# YRDC (Threonylcarbamoyl-AMP synthase), Homo sapiens (entries 1 to 194 of 389)

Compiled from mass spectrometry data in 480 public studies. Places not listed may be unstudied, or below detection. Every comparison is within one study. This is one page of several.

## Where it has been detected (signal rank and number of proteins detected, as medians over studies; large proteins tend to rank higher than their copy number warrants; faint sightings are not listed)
COR-L24 cells	#1100 of 8500 (1 study)
22Rv1 cells	#1200 of 6000 (5 studies, 800 to 4400)
Flp-In 293 cells	#1400 of 7700 (1 study)
mobilized peripheral blood CD34+ cells	#1700 of 8300 (1 study)
HEK293 Flp-In cells	#1700 of 8400 (1 study)
RPTEC/TERT1 cells	#1200 of 4000 (1 study)
Flp-In T-REx 293 cells	#1800 of 8300 (1 study)
leukemic stem/progenitor cells	#1800 of 7800 (1 study)
NCI-H660 cells	#2000 of 9500 (1 study)
LS180 cells	#2200 of 11000 (1 study)
H1299 cells	#1900 of 7300 (3 studies, 1500 to 2400)
OPM-2 cells	#2000 of 8100 (1 study)
RCC4 cells	#1800 of 6300 (1 study)
C1R cells	#1100 of 2200 (1 study)
LP-1 cells	#2100 of 8100 (1 study)
germinal vesicle oocytes	#1800 of 6000 (1 study)
colon cancer cells	#1800 of 6100 (1 study)
Jurkat cells	#1900 of 6500 (14 studies, middle half 1400 to 3000)
IMR-90 cells	#2100 of 7500 (1 study)
lymphoma cell lines	#2300 of 9100 (1 study)
A375R cells	#1800 of 5600 (1 study)
trophectoderm-like cells	#2300 of 8600 (1 study)
MelJuSo cells	#2000 of 6700 (1 study)
head and neck squamous cell carcinoma tumor	#2400 of 9200 (1 study)
HT-1080 cells	#2300 of 8200 (3 studies, 2200 to 2800)
LNCaP cells	#2000 of 6600 (3 studies, 740 to 3600)
SK-MEL-239 cells	#1700 of 4700 (1 study)
K562 cells	#1900 of 5900 (20 studies, middle half 1500 to 2800)
A375 cells	#2000 of 6100 (11 studies, middle half 1900 to 2600)
CD8+ T cells	#1400 of 2900 (1 study)
MOLT-4 cells	#1900 of 5000 (1 study)
SK-MEL-2 cells	#2100 of 6600 (1 study)
A2780 cells	#2300 of 7600 (2 studies, 2200 to 2400)
MEG-01 cells	#2300 of 7300 (2 studies, 1500 to 3100)
MDA-MB-468 cells	#2100 of 6200 (4 studies, 1800 to 2800)
HEK293 cells	#2300 of 7000 (34 studies, middle half 1800 to 3300)
SNU-C5 cells (Homo sapiens with Escherichia coli)	#2600 of 9100 (1 study)
granulosa cells	#1600 of 3400 (1 study)
cholangiocytes	#2400 of 7500 (1 study)
1321N1 cells	#2900 of 11000 (1 study)
HUVEC-CS cells	#2200 of 5900 (1 study)
PC-3 cells	#2400 of 7200 (6 studies, 1200 to 3900)
UM-UC-3 cells	#2000 of 5200 (1 study)
SNU-C5 cells	#2600 of 8000 (1 study)
HMy2.C1R cells	#2600 of 7700 (1 study)
dermal fibroblasts	#2300 of 6100 (2 studies, 1500 to 3100)
HCT116 cells	#2300 of 6000 (24 studies, middle half 2000 to 2600)
H460 cells	#2400 of 6500 (1 study)
mesenchymal stem cells	#2600 of 7500 (1 study)
HEK293T cells	#2300 of 5700 (32 studies, middle half 1800 to 3000)
HPAF-II cells	#1300 of 1900 (1 study)
SK-N-BE(2)-C cells	#2100 of 4700 (1 study)
HaCaT cells (Homo sapiens with Human alphaherpesvirus 1)	#2500 of 6600 (1 study)
HL-60 cells	#2300 of 5500 (4 studies, 1300 to 4000)
U2OS cells	#2500 of 6600 (13 studies, middle half 2100 to 3800)
PSN1 cells	#2900 of 8900 (1 study)
T-REx-293 cells	#2600 of 7100 (2 studies, 2200 to 3100)
293T cells (Homo sapiens with Severe acute respiratory syndrome coronavirus 2)	#2700 of 7600 (1 study)
SK-N-BE(2) cells	#2600 of 6800 (2 studies, 2300 to 2900)
LN-229 cells	#1700 of 2900 (1 study)
A549 cells (Homo sapiens with Influenza B virus)	#2300 of 5300 (1 study)
293T cells	#2700 of 7600 (1 study)
primary hepatocytes	#2300 of 5400 (2 studies, 640 to 4000)
T cells	#2000 of 4100 (4 studies, 1700 to 2200)
giant cell tumor of bone cells	#2700 of 7000 (1 study)
osteosarcoma cells	#2700 of 7100 (1 study)
DLD-1 cells	#3100 of 8900 (3 studies, 2300 to 3900)
LS174T cells	#2500 of 6000 (1 study)
MOLM-13 cells	#2700 of 6600 (2 studies, 1600 to 3800)
skin organoid epidermis	#2800 of 7100 (1 study)
prostate cancer cells	#3300 of 9600 (1 study)
EGI-1 cells	#2500 of 5800 (1 study)
glioblastoma cells	#3200 of 8700 (2 studies, 2500 to 3900)
Kasumi-1 cells	#2300 of 4500 (1 study)
Caco-2 cells (Homo sapiens with Severe acute respiratory syndrome coronavirus 2)	#2300 of 4500 (1 study)
THP-1 macrophages	#2700 of 5900 (2 studies, 2500 to 2900)
HFFF-TERT fibroblasts (Homo sapiens with human cytomegalovirus)	#2700 of 5800 (1 study)
SaOS-2 cells	#2600 of 5400 (2 studies, 1800 to 3400)
MIA PaCa-2 cells	#2800 of 6100 (7 studies, 1900 to 4100)
VL-17A cells	#2800 of 6100 (1 study)
Ramos cells	#2900 of 6600 (3 studies, 2600 to 3900)
Huh7 cells (Homo sapiens with Severe acute respiratory syndrome coronavirus 2)	#3100 of 7600 (1 study)
prostate tumor orthograft (Homo sapiens with Mus musculus)	#1900 of 3000 (1 study)
MD55A3 cells	#3200 of 7700 (1 study)
brain microvascular endothelial cells	#2900 of 6300 (2 studies, 2800 to 3000)
iPSC-derived endothelial cells	#3000 of 6700 (1 study)
SW1463 cells	#3400 of 8600 (1 study)
THP-1 macrophages (Homo sapiens with Vaccinia virus)	#3100 of 7200 (1 study)
cancer cell lines	#3100 of 6900 (2 studies, 2800 to 3400)
HCT-15 cells	#2800 of 5900 (2 studies, 2700 to 2900)
Panc-1 cells	#3100 of 7200 (4 studies, 2100 to 4100)
SCaBER cells	#2700 of 5400 (1 study)
Hs 578T cells	#2800 of 5500 (1 study)
OCI-Ly1 cells	#3300 of 7900 (1 study)
RKO cells	#3000 of 6500 (6 studies, 1600 to 4300)
HT-29 cells	#3600 of 9100 (3 studies, 2100 to 4100)
MDA-MB-231 cells	#2800 of 5700 (19 studies, middle half 2400 to 3700)
BeWo b30 cells	#2400 of 4000 (1 study)
SK-MEL-147 cells	#3400 of 8000 (1 study)
bone marrow mesenchymal stem cells	#3200 of 7100 (1 study)
Merkel cell carcinoma xenograft tumor (Homo sapiens with Mus musculus)	#3900 of 11000 (1 study)
SH-SY5Y cells	#3300 of 7500 (11 studies, middle half 3000 to 3900)
T47D cells	#2400 of 4100 (2 studies, 1600 to 3200)
MCF10A cells	#3300 of 7400 (3 studies, 2700 to 3600)
naive pluripotent stem cells	#2500 of 4300 (1 study)
OECM-1 cells	#3100 of 6700 (1 study)
2-cell embryo	#3000 of 6100 (1 study)
BLM cells	#3400 of 7700 (1 study)
H441 cells	#3400 of 7700 (2 studies, 3000 to 3800)
SW620 cells	#3200 of 6800 (3 studies, 2900 to 3200)
SK-MEL-28 cells	#4000 of 11000 (1 study)
HPB-ALL cells	#2200 of 3200 (1 study)
iPSC-derived dopaminergic neurons	#3600 of 8800 (1 study)
cultured breast cell line	#3300 of 6900 (1 study)
MCF-7 cells	#3200 of 6600 (13 studies, middle half 2400 to 3600)
keratinocytes	#2800 of 4900 (1 study)
umbilical vein endothelial cells	#3200 of 6500 (1 study)
luminal progenitor cells	#3000 of 5800 (1 study)
MDA-MB-231-LM2 cells	#3000 of 5600 (1 study)
HepG2 cells	#3500 of 7400 (14 studies, middle half 2700 to 4400)
LPS141 cells	#3300 of 6600 (1 study)
A549-ACE2 cells (Homo sapiens with Severe acute respiratory syndrome coronavirus 2)	#2900 of 5200 (1 study)
THP-1 cells	#3000 of 5400 (4 studies, 740 to 4300)
jejunal enteroids	#3300 of 6700 (1 study)
TT cells	#3700 of 8100 (1 study)
A549-ACE2 cells	#2900 of 5100 (1 study)
SUM159PT cells	#3100 of 5600 (5 studies, 2300 to 3900)
SK-N-BE(2) cells (Homo sapiens with Human alphaherpesvirus 3)	#3100 of 5600 (1 study)
CD8+ CAR-T cells	#3300 of 6400 (1 study)
QBI-293 cells	#3500 of 7000 (1 study)
AC16 cells	#3400 of 6500 (2 studies, 2900 to 3800)
T24 cells	#3700 of 7700 (2 studies, 3600 to 3800)
HAP1 cells	#3600 of 7100 (9 studies, middle half 3300 to 3900)
T-ALL cells	#3600 of 7500 (1 study)
K029A cells	#3400 of 6300 (1 study)
ovarian clear cell carcinoma cells	#3300 of 6100 (1 study)
pancreatic stellate cells	#2800 of 4200 (1 study)
HUVEC	#3500 of 6500 (3 studies, 3200 to 4000)
blastocyst	#3300 of 5800 (1 study)
induced pluripotent stem cells	#3800 of 7900 (10 studies, middle half 3600 to 4900)
colon	#3000 of 4800 (1 study)
urothelial cells (Homo sapiens with BK polyomavirus)	#3700 of 7500 (1 study)
HEK293A cells	#2900 of 4400 (1 study)
urothelial cells	#3800 of 7500 (1 study)
BT-474 cells	#3400 of 6100 (3 studies, 2700 to 4000)
NCI-H2030 cells	#3300 of 5600 (2 studies, 3100 to 3400)
U-87 MG cells	#3900 of 7900 (2 studies, 3500 to 4200)
MEL202 R625G-DEG cells	#3900 of 7900 (1 study)
A1847 cells	#2900 of 4400 (1 study)
U937 cells	#3400 of 5800 (2 studies, 3000 to 3700)
HEL cells	#3300 of 5500 (1 study)
SK-BR-3 cells	#3300 of 5700 (2 studies, 3100 to 3600)
BE(2)-C cells	#3800 of 7400 (1 study)
SW480 cells	#3700 of 6900 (7 studies, 2900 to 4800)
OCI-AML2 cells	#3000 of 4400 (1 study)
HEL92.1.7 cells	#3400 of 5800 (1 study)
Ewing sarcoma cells	#3800 of 7300 (1 study)
AGS cells	#3200 of 5300 (3 studies, 3200 to 3300)
mammary epithelial and breast cancer cell lines	#2900 of 4300 (1 study)
N/TERT keratinocytes	#3100 of 4700 (1 study)
OE33 cells	#3300 of 5500 (1 study)
NCI-H292 cells	#3500 of 6000 (1 study)
SET-2 cells	#3500 of 5900 (1 study)
SU.86.86 cells	#4100 of 7900 (1 study)
HaCaT cells	#4200 of 8400 (3 studies, 2700 to 5000)
GAMG cells	#3800 of 7000 (2 studies, 3500 to 4200)
RC-K8 cells	#4100 of 7800 (1 study)
cortical organoids	#3200 of 4900 (1 study)
fibroblasts (Homo sapiens with human cytomegalovirus)	#3800 of 6600 (1 study)
JeKo-1 cells	#3400 of 5500 (1 study)
iPSC-derived cardiomyocytes	#3800 of 6500 (3 studies, 3500 to 5000)
NCI-H1568 cells	#3900 of 7200 (1 study)
SKOV3-IP1 cells	#3700 of 6300 (1 study)
GP2d cells	#3700 of 6200 (1 study)
Huh7 cells	#4100 of 7600 (7 studies, 2700 to 5500)
glioma stem cells	#4300 of 8500 (2 studies, 3500 to 5200)
H4 cells	#3400 of 5100 (1 study)
KYSE-270 cells	#4300 of 8300 (1 study)
OV81.2 cells	#4000 of 7200 (1 study)
aortic smooth muscle cells	#3500 of 5300 (1 study)
HMC3 cells	#4300 of 8100 (2 studies, 3600 to 5000)
melanoma cells	#4100 of 7400 (1 study)
foreskin fibroblasts	#4500 of 9000 (1 study)
cerebral organoids	#3600 of 5400 (3 studies, 2600 to 4200)
A431 cells	#4300 of 7900 (3 studies, 2800 to 4300)
osteoblasts	#4100 of 7100 (1 study)
MV4-11 cells	#4200 of 7400 (3 studies, 2500 to 4500)
hTERT RPE-1 cells	#4400 of 7800 (2 studies, 4100 to 4600)
NCI-H1975 cells	#4400 of 7900 (1 study)
CD4+ T cells	#4400 of 7700 (2 studies, 4200 to 4600)
A549 cells	#4500 of 7900 (11 studies, middle half 4000 to 4800)
placenta barrier model	#4200 of 7000 (1 study)
AML cells	#4100 of 6600 (1 study)
neural progenitor cells	#4400 of 7500 (2 studies, 3900 to 4900)